Title: ACBD7 (Acyl-CoA-binding domain-containing protein 7) in Macaca mulatta

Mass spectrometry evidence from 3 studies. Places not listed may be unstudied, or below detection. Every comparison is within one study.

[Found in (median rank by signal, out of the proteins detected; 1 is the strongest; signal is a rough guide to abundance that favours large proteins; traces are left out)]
supramarginal gyrus: #1000 of 6200 (1 study)
hypothalamus: #1100 of 6100 (1 study)
hippocampus: #1100 of 5800 (1 study)
primary visual cortex: #600 of 1200 (1 study)
entorhinal cortex: #680 of 1300 (1 study)
superior temporal gyrus: #1700 of 6000 (1 study)
frontal pole: #1800 of 6000 (1 study)
pituitary gland: #4300 of 7200 (1 study)

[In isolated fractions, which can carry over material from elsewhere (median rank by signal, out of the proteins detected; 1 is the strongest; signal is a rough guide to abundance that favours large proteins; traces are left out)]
prefrontal cortex, heat-stable fraction: #60 of 1200 (1 study)